**Sus scrofa C10orf71 chromosome 10 open reading frame 71**

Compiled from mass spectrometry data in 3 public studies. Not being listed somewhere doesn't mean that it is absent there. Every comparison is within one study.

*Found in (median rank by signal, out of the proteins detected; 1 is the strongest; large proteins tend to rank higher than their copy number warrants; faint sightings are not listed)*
* fermented sausage (Sus scrofa with Lactococcus lactis) | rank 1200 of 1900 (1 study)
* skeletal muscle | rank 1600 of 3000 (1 study)
* longissimus dorsi muscle | rank 3500 of 5100 (1 study)

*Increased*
* longissimus dorsi muscle of large-body Lijiang pigs; 6 months vs 0 months old, large-body Lijiang pigs: 1.9x (n=3)
* longissimus dorsi muscle of small-body Lijiang pigs; 6 months vs 0 months old, small-body Lijiang pigs: 1.9x (n=3)

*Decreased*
* skeletal muscle (tibialis cranialis) of 3.5-month-old pigs; Duchenne muscular dystrophy model (DMD exon 52 deletion) vs wild type: 1.5x (n=3)